Title: Plasma membrane-enriched proteome of the human neuroblastoma xenograft COG-N-453x grown in mice (rows 1–425 of 4258)

COG-N-453x is a patient-derived neuroblastoma xenograft propagated in immunodeficient mice. Tumour tissue was dissociated and a plasma membrane-enriched fraction was isolated by sucrose-gradient ultracentrifugation for label-free mass spectrometry. The goal was to find tumour surface proteins suitable as immunotherapy targets.

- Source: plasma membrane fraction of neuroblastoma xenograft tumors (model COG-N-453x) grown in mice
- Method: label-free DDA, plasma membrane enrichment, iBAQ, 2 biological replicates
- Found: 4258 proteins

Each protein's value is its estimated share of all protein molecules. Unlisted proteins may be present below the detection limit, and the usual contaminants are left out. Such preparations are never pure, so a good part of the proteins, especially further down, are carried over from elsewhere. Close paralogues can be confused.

Gene,Amount (ppm),Seen in,Annotated in
PDIA6,36000,2/2,endoplasmic reticulum and cell membrane
H4C1,36000,2/2,nucleus and chromosome
TUBA1B,20000,2/2,cytoplasm and cytoskeleton
ACTG1,17000,2/2,cytoplasm and cytoskeleton
GAP43,12000,2/2,cell membrane and cell projection
TUBB4B,10000,2/2,cytoplasm and cytoskeleton
GNB1,9900,2/2,
BASP1,8400,2/2,cell membrane and cell projection
H2BC21/H2BC3/H2BC17/…,8300,2/2,nucleus and chromosome
CANX,7800,2/2,endoplasmic reticulum and mitochondrion
HSPA5,7700,2/2,endoplasmic reticulum and melanosome
H3C15,7400,2/2,nucleus and chromosome
PPIB,7000,2/2,virion and endoplasmic reticulum
VDAC1,6500,2/2,mitochondrion and cell membrane
GNAO1,6300,2/2,cell membrane and membrane
H1-2,6300,2/2,nucleus and chromosome
HSP90B1,6200,2/2,endoplasmic reticulum and sarcoplasmic reticulum lumen
CALM3/CALM2/CALM1,6100,2/2,cytoplasm and cytoskeleton
PDIA3,5900,2/2,endoplasmic reticulum and melanosome
GNB2,5700,2/2,cytoplasm and perinuclear region
NCAM1,5600,2/2,cell membrane and secreted
GNG2,5400,2/2,cell membrane
GNG4,5300,2/2,cell membrane
NME1,5300,2/2,cytoplasm and nucleus
HSP90AA1,5100,2/2,nucleus and cytoplasm
ATP1A3,5100,2/2,cell membrane
CFL1,4900,2/2,nucleus and cytoplasm
BSG,4700,2/2,melanosome and cell membrane
PKM,4400,2/2,cytoplasm and nucleus
SNAP25,4300,2/2,cytoplasm and perinuclear region
HSPA8,4200,2/2,cytoplasm and melanosome
PTMA,4200,2/2,nucleus
CD81,4100,2/2,cell membrane and basolateral cell membrane
GAPDH,4100,2/2,cytoplasm and cytosol
TUBB2B,4100,2/2,cytoplasm and cytoskeleton
RAB14,3800,2/2,recycling endosome and early endosome membrane
THY1,3700,2/2,cell membrane
RPS27A,3700,2/2,cytoplasm and nucleus
CALR,3600,2/2,endoplasmic reticulum and cytoplasm
RAB7A,3600,2/2,cytoplasmic vesicle and phagosome membrane
EEF1A1/EEF1A1P5,3600,2/2,cytoplasm and nucleus
CD9,3400,2/2,cell membrane and membrane
GNAI3,3300,2/2,cytoplasm and cell membrane
PHB1,3200,2/2,mitochondrion and nucleus
GNAI2,3100,2/2,cytoplasm and cytoskeleton
ATP5F1B,3000,2/2,mitochondrion
RAB2A,3000,2/2,endoplasmic reticulum and melanosome
RPLP2,2900,2/2,
HMGB1/HMGB1P1,2900,2/2,nucleus and chromosome
YWHAE,2900,2/2,nucleus and cytoplasm
YWHAZ,2800,2/2,cytoplasm and melanosome
P4HB,2800,2/2,endoplasmic reticulum and melanosome
COPS6,2800,2/2,nucleus and cytoplasm
PPIA,2800,2/2,cytoplasm and secreted
PHB2,2700,2/2,mitochondrion and cytoplasm
PRDX2,2700,2/2,cytoplasm
CNTN1,2700,2/2,cell membrane
FLOT2,2600,2/2,cell membrane and membrane
ALDOA,2600,2/2,cytoplasm and myofibril
UQCRC2,2600,2/2,mitochondrion
COX7A2,2500,2/2,mitochondrion
ACTC1,2500,2/2,cytoplasm and cytoskeleton
HSP90AB1,2500,2/2,cytoplasm and melanosome
SPCS1,2500,2/2,endoplasmic reticulum
RPN2,2500,2/2,endoplasmic reticulum
RPN1,2400,2/2,endoplasmic reticulum and melanosome
DPYSL2,2400,2/2,cytoplasm and cytosol
RAB11B,2400,2/2,recycling endosome membrane and cytoplasmic vesicle
PRKCSH,2400,2/2,endoplasmic reticulum
ATP5F1A,2400,2/2,mitochondrion and cell membrane
MARCKS,2300,2/2,cell membrane and cytoplasm
RCN2,2300,2/2,endoplasmic reticulum
MAOA,2300,2/2,mitochondrion
CHGA,2300,2/2,secreted and cytoplasmic vesicle
ATP1B1,2200,2/2,cell membrane and apical cell membrane
GANAB,2200,2/2,endoplasmic reticulum and Golgi
CYB5R3,2200,2/2,endoplasmic reticulum and mitochondrion
H2BC14/H2BC15/H2BC9/…,2200,2/2,nucleus and chromosome
ATP1A1,2100,2/2,cell membrane and basolateral cell membrane
H2AX/H2AC1,2100,2/2,nucleus and chromosome
SET,2100,2/2,cytoplasm and cytosol
LRRC59,2100,2/2,microsome membrane and endoplasmic reticulum
UQCRH,2100,2/2,mitochondrion
SUMO2/SUMO4,2000,2/2,nucleus and pml body
RAB5C,2000,2/2,cell membrane and early endosome membrane
UCHL1,2000,2/2,cytoplasm and endoplasmic reticulum
SCAMP1,2000,2/2,Golgi and recycling endosome membrane
FLOT1,2000,2/2,cell membrane and endosome
UQCRB,1900,2/2,mitochondrion
ATP2A2,1900,2/2,endoplasmic reticulum and sarcoplasmic reticulum membrane
GFRA2,1900,2/2,cell membrane
SLC16A1,1900,2/2,cell membrane and basolateral cell membrane
RAN,1900,2/2,nucleus and cytoplasm
RPL12,1900,2/2,cytoplasm
UQCRC1,1800,2/2,mitochondrion
RAC1,1800,2/2,cell membrane and melanosome
FXYD6,1800,2/2,cell membrane
MXRA7,1800,2/2,membrane
GNAQ,1800,2/2,cell membrane and Golgi
DBH,1800,2/2,cytoplasmic vesicle and secretory vesicle lumen
FAF2,1800,2/2,cytoplasm and lipid droplet
HRAS,1800,2/2,cell membrane and Golgi
SCAMP3,1800,2/2,membrane
CD200,1700,2/2,cell membrane
HSD17B12,1700,2/2,endoplasmic reticulum
YWHAQ,1700,2/2,cytoplasm
LAMTOR5,1700,2/2,lysosome and cytoplasm
RAB6A,1700,2/2,Golgi and cytoplasmic vesicle
COX4I1,1700,2/2,mitochondrion
SLC25A6,1700,2/2,mitochondrion and membrane
LDHA,1700,2/2,cytoplasm
PRDX1,1700,2/2,cytoplasm and melanosome
TM9SF2,1700,2/2,endosome membrane and Golgi
TUBB,1700,2/2,cytoplasm and cytoskeleton
SLC25A3,1700,2/2,mitochondrion
GNA13,1700,2/2,cell membrane and melanosome
UQCR10,1700,2/2,mitochondrion
CD59,1600,2/2,cell membrane and secreted
CALU,1600,2/2,endoplasmic reticulum and Golgi
GSTP1,1600,2/2,cytoplasm and mitochondrion
TUBB8,1600,2/2,cytoplasm and cytoskeleton
TMED9,1600,2/2,endoplasmic reticulum and Golgi
ANK1,1600,2/2,cytoplasm and cytoskeleton
ATP5PF,1600,2/2,mitochondrion
ATP1B3,1600,2/2,apical cell membrane and basolateral cell membrane
HINT1,1600,2/2,cytoplasm and nucleus
ENO1,1600,2/2,cytoplasm and cell membrane
COX5B,1600,2/2,mitochondrion
HSPA9,1600,2/2,mitochondrion and nucleus
VDAC3,1500,2/2,mitochondrion and membrane
TXN,1500,2/2,nucleus and cytoplasm
TOMM22,1500,2/2,mitochondrion
HSPD1,1500,2/2,mitochondrion
GNG3,1500,2/2,cell membrane
RAP1A,1500,2/2,cell membrane and cytoplasm
CTNNB1,1500,2/2,cytoplasm and nucleus
LDHB,1400,2/2,cytoplasm and mitochondrion
RHOG,1400,2/2,cell membrane
COX6A1,1400,2/2,mitochondrion
RHOA,1400,2/2,cell membrane and cytoplasm
GNB4,1400,2/2,
NDUFA5,1400,2/2,mitochondrion
RAB1A,1400,2/2,Golgi and endoplasmic reticulum
H2AC20/H2AC18,1400,2/2,nucleus and chromosome
SLC31A1,1400,2/2,cell membrane and early endosome membrane
CD47,1400,2/2,cell membrane
VAMP3,1300,2/2,early endosome membrane and recycling endosome membrane
ARHGDIA,1300,2/2,cytoplasm
CKAP4,1300,2/2,endoplasmic reticulum and cell membrane
COX6B1,1300,2/2,mitochondrion
BCAP31,1300,2/2,endoplasmic reticulum
PDIA4,1300,2/2,endoplasmic reticulum and melanosome
GAL,1300,2/2,secreted
NEGR1,1300,2/2,cell membrane
RPLP0/RPLP0P6,1300,2/2,nucleus and cytoplasm
STXBP1,1300,2/2,cytoplasm and cytosol
RFTN1,1300,2/2,cell membrane and cytoplasm
TUBB1,1300,1/2,cytoplasm and cytoskeleton
NPM1,1300,2/2,nucleus and nucleolus
GNG5,1200,2/2,cell membrane
HMGB2,1200,2/2,nucleus and chromosome
DAD1,1200,2/2,endoplasmic reticulum
CYB5B,1200,2/2,mitochondrion
RPL10A,1200,2/2,cytoplasm
MARCKSL1,1200,2/2,cytoplasm and cytoskeleton
VAPB,1200,2/2,endoplasmic reticulum
RPL7A,1200,2/2,cytoplasm
ROMO1,1200,2/2,mitochondrion
TFRC,1200,2/2,cell membrane and melanosome
HYOU1,1200,2/2,endoplasmic reticulum
ATP5MK,1200,2/2,mitochondrion
RAB35,1200,2/2,cell membrane and membrane
NDRG1,1200,2/2,cytoplasm and cytosol
L1CAM,1200,2/2,cell membrane and cell projection
YWHAG,1200,2/2,cytoplasm and cytosol
PGRMC2,1200,2/2,membrane and nucleus
CTNNA1,1100,2/2,cytoplasm and cytoskeleton
RPL18,1100,2/2,cytoplasm and cytosol
RALA,1100,2/2,cell membrane and cleavage furrow
TUBB3,1100,2/2,cytoplasm and cytoskeleton
TOMM40,1100,2/2,mitochondrion
SFXN1,1100,2/2,mitochondrion
MANF,1100,2/2,secreted and endoplasmic reticulum
NAPA,1100,2/2,cell membrane
LMAN2,1100,2/2,endoplasmic reticulum and Golgi
VDAC2,1100,2/2,mitochondrion and membrane
RAP1B/RAP1BL,1100,2/2,cell membrane and cytoplasm
PEBP1,1100,2/2,cytoplasm
HPCAL1,1100,2/2,membrane
IMMT,1000,2/2,mitochondrion
NDUFB1,1000,2/2,mitochondrion
YWHAB,1000,2/2,cytoplasm and melanosome
DBN1,1000,2/2,cytoplasm and cell projection
DDOST,1000,2/2,endoplasmic reticulum
LYN,1000,2/2,cell membrane and nucleus
ANP32A,1000,2/2,nucleus and cytoplasm
LAMTOR1,1000,2/2,lysosome and late endosome membrane
DNAJC5,1000,2/2,cytoplasm and cytosol
STOML2,1000,2/2,cell membrane and mitochondrion
SSR4,990,2/2,endoplasmic reticulum
RPL30,980,2/2,cytoplasm
PTRH2,980,2/2,mitochondrion
ATP5F1D,970,2/2,mitochondrion
H1-0,960,2/2,nucleus and chromosome
RPL14,960,2/2,cytoplasm
CNTFR,950,2/2,cell membrane
STMN1,950,2/2,cytoplasm and cytoskeleton
CACNA2D1,950,2/2,membrane and cell membrane
SLC2A1,940,2/2,cell membrane and melanosome
CLTC,930,2/2,cytoplasmic vesicle membrane and membrane
APMAP,930,2/2,membrane
HNRNPK,930,2/2,cytoplasm and nucleus
SEC22B,920,2/2,endoplasmic reticulum and Golgi
STX1A,910,2/2,cytoplasmic vesicle and secretory vesicle
RPL19,910,2/2,cytoplasm
GNG10,910,2/2,cell membrane
PAICS,910,2/2,
TMED10,900,2/2,endoplasmic reticulum and Golgi
CD99,900,2/2,membrane
MGST3,900,2/2,mitochondrion
PFN1,890,2/2,cytoplasm and cytoskeleton
RTN1,890,2/2,endoplasmic reticulum and Golgi
ATP6V0A1,890,2/2,cytoplasmic vesicle and clathrin-coated vesicle membrane
RPL27,890,2/2,cytoplasm and cytosol
SPCS2,880,2/2,endoplasmic reticulum
HACD3,880,2/2,endoplasmic reticulum
TUBA1C,880,2/2,cytoplasm and cytoskeleton
RPL6,880,2/2,cytoplasm and cytosol
TMEM43,870,2/2,endoplasmic reticulum and nucleus
ATP2B1,870,2/2,cell membrane and basolateral cell membrane
STMN2,860,2/2,cytoplasm and perinuclear region
ARL6IP1,860,2/2,endomembrane system and endoplasmic reticulum
TMED7,850,2/2,endoplasmic reticulum and Golgi
NME2,850,2/2,cytoplasm and cell projection
SCAMP2,850,2/2,Golgi and recycling endosome membrane
MDH2,840,2/2,mitochondrion
CYC1,840,2/2,mitochondrion
FSCN1,830,2/2,cytoplasm and cytosol
TMSB10,830,2/2,cytoplasm and cytoskeleton
LMAN1,830,2/2,endoplasmic reticulum and Golgi
RPL4,820,2/2,cytoplasm
ATP5ME,820,2/2,mitochondrion
PGK1,820,2/2,cytoplasm and cytosol
ATP5PO,820,2/2,mitochondrion
RANBP1,810,2/2,
RPL13,810,2/2,cytoplasm
NDUFA3,800,2/2,mitochondrion
CISD2,800,2/2,endoplasmic reticulum and mitochondrion
IDH2,800,2/2,mitochondrion
GFRA3,790,2/2,cell membrane
ITGB1,790,2/2,cell membrane and cell projection
VCP,790,2/2,cytoplasm and cytosol
EEF2,780,2/2,cytoplasm and nucleus
CYB561,780,2/2,cytoplasmic vesicle and secretory vesicle
GNA11,780,2/2,cell membrane and cytoplasm
RPS6,780,2/2,cytoplasm and nucleus
CNPY2,770,2/2,endoplasmic reticulum
RTN4,760,2/2,endoplasmic reticulum and cell membrane
COX5A,760,2/2,mitochondrion
MTCH2,760,2/2,mitochondrion
UQCRFS1/UQCRFS1P1,750,2/2,mitochondrion
TMED2,750,2/2,cytoplasmic vesicle membrane and cytoplasmic vesicle
DPM3,750,2/2,endoplasmic reticulum
VAPA,750,2/2,endoplasmic reticulum and cell membrane
SRP14,740,2/2,cytoplasm
ARL8B,740,2/2,late endosome membrane and lysosome
RAB10,740,2/2,cytoplasmic vesicle membrane and Golgi
SPTB,740,2/2,cytoplasm and cytoskeleton
ERP29,740,2/2,endoplasmic reticulum and melanosome
EIF4A1,740,2/2,cytoplasm and perinuclear region
SCARB2,740,2/2,lysosome
SLC25A5,730,2/2,mitochondrion and membrane
ARF4,730,2/2,Golgi and membrane
CDH2,730,2/2,cell membrane and sarcolemma
MYL12B,730,2/2,
DNAJB11,720,2/2,endoplasmic reticulum
RPL5,720,2/2,cytoplasm and nucleus
PAGE2/PAGE2B,710,2/2,
ANXA2,710,2/2,secreted and extracellular space
RCN1,700,2/2,endoplasmic reticulum
SOD1,700,2/2,cytoplasm and nucleus
TMSB4X,700,2/2,cytoplasm and cytoskeleton
TMEM205,700,2/2,membrane
ATP6V1E1,700,2/2,apical cell membrane and cytoplasmic vesicle
OCIAD1,690,2/2,endosome
ATP5F1C,690,2/2,mitochondrion
SLC3A2,690,2/2,apical cell membrane and cell membrane
TPM4,690,2/2,cytoplasm and cytoskeleton
XRCC6,680,2/2,nucleus and chromosome
LAMTOR3,680,2/2,late endosome membrane
NDUFA4,680,2/2,mitochondrion
GLG1,680,2/2,Golgi and cytoplasm
TOMM70,680,2/2,mitochondrion
EPB41,670,2/2,cytoplasm and cytoskeleton
NDUFS4,670,2/2,mitochondrion
TECR,670,2/2,endoplasmic reticulum
RPS8,670,2/2,cytoplasm and membrane
TM9SF4,670,2/2,membrane and Golgi
CKB,660,2/2,cytoplasm and cytosol
PSMA5,660,2/2,cytoplasm and nucleus
SLC10A4,650,2/2,cell membrane
NDUFS1,650,2/2,mitochondrion
GDAP1,650,2/2,mitochondrion and cytoplasm
H2AZ2/H2AZ1,650,2/2,nucleus and chromosome
EMD,640,2/2,nucleus
CYB5A,640,2/2,endoplasmic reticulum and microsome membrane
CTNND1,640,2/2,cell junction and adherens junction
NDUFA13,640,2/2,mitochondrion and nucleus
SERPINH1,640,2/2,endoplasmic reticulum
REEP5,630,2/2,endoplasmic reticulum and sarcoplasmic reticulum membrane
SEC61B,630,2/2,endoplasmic reticulum
YWHAH,630,2/2,
PGRMC1,620,2/2,microsome membrane and smooth endoplasmic reticulum membrane
NUCB1,620,2/2,Golgi and cytoplasm
MCFD2,620,2/2,endoplasmic reticulum and Golgi
RPL17,620,2/2,cytoplasm
UBE2N/UBE2NL,620,2/2,nucleus and cytoplasm
NNT,610,2/2,mitochondrion
CRMP1,610,2/2,cytoplasm and cytoskeleton
MLEC,610,2/2,endoplasmic reticulum
SDHA,610,2/2,mitochondrion
RPL31,610,2/2,cytoplasm
ST13/ST13P5/ST13P4,610,2/2,cytoplasm
NDUFA8,610,2/2,mitochondrion
ATP6V1B2,600,2/2,apical cell membrane and melanosome
CADM1,600,2/2,cell membrane and synapse
RHOB,600,2/2,late endosome membrane and cell membrane
STX12,600,2/2,endosome membrane and Golgi
SPCS3,600,2/2,endoplasmic reticulum
H1-4,590,2/2,nucleus and chromosome
EEF1B2,590,2/2,
ERGIC1,590,2/2,endoplasmic reticulum and Golgi
NDUFV1,590,2/2,mitochondrion
RPL28,580,2/2,cytoplasm
LGALS1,580,2/2,secreted and extracellular space
HSPA6/HSPA7,580,2/2,
NDUFB10,580,2/2,mitochondrion
IER3IP1,580,2/2,endoplasmic reticulum
LAMTOR2,580,2/2,late endosome membrane and lysosome
SELENOF,570,2/2,endoplasmic reticulum
EBP,570,2/2,endoplasmic reticulum and nucleus
TMEM165,570,2/2,Golgi
RPL3,560,2/2,nucleus and nucleolus
RPL27A,560,2/2,cytoplasm
ESYT1,560,2/2,endoplasmic reticulum and cell membrane
MAP1B,560,2/2,cytoplasm and cytoskeleton
SPTAN1,560,2/2,cytoplasm and cytoskeleton
CTNNA2,560,2/2,cell membrane and cytoplasm
PPP2R1A,560,2/2,cytoplasm and nucleus
TUFM,560,2/2,mitochondrion
PSMA7,560,2/2,cytoplasm and nucleus
MAOB,560,2/2,mitochondrion
RRM2,550,2/2,cytoplasm and nucleus
NCL,550,2/2,nucleus and nucleolus
TMED4,550,2/2,endoplasmic reticulum
NDUFB4,550,2/2,mitochondrion
RPL10,550,2/2,cytoplasm
MGST2,540,2/2,endoplasmic reticulum and microsome membrane
AHCY,540,2/2,cytoplasm and melanosome
OCIAD2,540,2/2,endosome and mitochondrion
C1QBP,540,2/2,mitochondrion and nucleus
HSPA1B/HSPA1A,540,2/2,cytoplasm and cytoskeleton
SPTBN1,540,2/2,cytoplasm and cytoskeleton
TMT1A,540,2/2,lipid droplet and endoplasmic reticulum
SSR3,540,2/2,endoplasmic reticulum
NSF,530,2/2,cytoplasm
HSD17B11,530,2/2,endoplasmic reticulum and lipid droplet
EEF1A2,530,2/2,endoplasmic reticulum
RPL29,530,2/2,cytoplasm
RPL23A,530,2/2,cytoplasm and nucleus
NDUFA11,530,2/2,mitochondrion
RACK1,520,2/2,cell membrane and cytoplasm
NAP1L1,520,2/2,nucleus and melanosome
PCYOX1L,520,2/2,secreted
TRIM28,520,2/2,nucleus
LAMP1,510,2/2,lysosome and endosome membrane
LNPK,510,2/2,endoplasmic reticulum
YBX1,510,2/2,cytoplasm and nucleus
SCAMP5,510,2/2,cell membrane and Golgi
SKP1,510,2/2,
MT-ATP6,510,2/2,mitochondrion
ROCK2,510,2/2,cytoplasm and cell membrane
ATP6V1G1,510,2/2,apical cell membrane
FABP5,510,2/2,cytoplasm and nucleus
ATP5PB,500,2/2,mitochondrion
UBE2D3,500,2/2,cell membrane and endosome membrane
RPL8,500,2/2,cytoplasm
PGAM1,500,2/2,
ATP6V0D1,500,2/2,membrane and lysosome
SACM1L,500,2/2,endoplasmic reticulum and Golgi
RPL35A,500,2/2,cytoplasm
CCDC47,500,2/2,endoplasmic reticulum and rough endoplasmic reticulum membrane
COMT,500,2/2,cytoplasm and cell membrane
PCYOX1,500,2/2,lysosome
TOMM6,490,2/2,mitochondrion
RPL18A,490,2/2,cytoplasm
SRSF3,490,2/2,nucleus and cytoplasm
ATP6V1A,490,2/2,cytoplasm and cytosol
NDUFS5,490,2/2,mitochondrion
PCBP2,490,2/2,nucleus and cytoplasm
MACROH2A1,490,2/2,nucleus and chromosome
PRAF2,490,2/2,endosome membrane
SLC7A5,490,2/2,apical cell membrane and cell membrane
ALCAM,490,2/2,cell membrane and cell projection
CHCHD3,490,2/2,mitochondrion and cytoplasm
ATP5MF,490,2/2,mitochondrion
ATP5PD,480,2/2,mitochondrion
TKT,480,2/2,
ARF1,480,2/2,Golgi and synapse
MYH9,480,2/2,cytoplasm and cytoskeleton
CCT2,480,2/2,cytoplasm
PTMS,480,2/2,
DLK1,480,2/2,membrane and cytoplasm
UQCRQ,470,2/2,mitochondrion
MTDH,470,2/2,endoplasmic reticulum and nucleus
RPL21,470,2/2,cytoplasm and cytosol
ANXA6,470,2/2,cytoplasm and melanosome
RPL11,470,2/2,nucleus and nucleolus
TIMM50,460,2/2,mitochondrion and nucleus
RDH11,460,2/2,endoplasmic reticulum
CHMP4B,460,2/2,cytoplasm and cytosol
RPL22,460,2/2,cytoplasm
SCAMP4,460,2/2,membrane
STOM,460,2/2,cell membrane and cytoplasm
PSMA6,450,2/2,cytoplasm and nucleus

Neuronal and neuroendocrine proteins are prominent, including neuromodulin (GAP43), BASP1, NCAM1, SNAP25, the G-protein Go alpha subunit and the neuronal Na+/K+-ATPase alpha-3 subunit. The tumour contains mouse stroma and blood, and the data were searched against human sequences only, so conserved mouse proteins may be counted as human.